# DKFZp686C15213 (Uncharacterized protein DKFZp686C15213) in Homo sapiens

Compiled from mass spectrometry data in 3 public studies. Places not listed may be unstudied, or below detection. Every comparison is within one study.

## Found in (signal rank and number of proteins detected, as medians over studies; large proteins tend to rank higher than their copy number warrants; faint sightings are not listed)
- meninges; #110 of 2400 (1 study)
- meningioma; #160 of 2100 (1 study)
- craniopharyngioma; #290 of 5300 (1 study)
- kidney perfusate; #94 of 310 (1 study)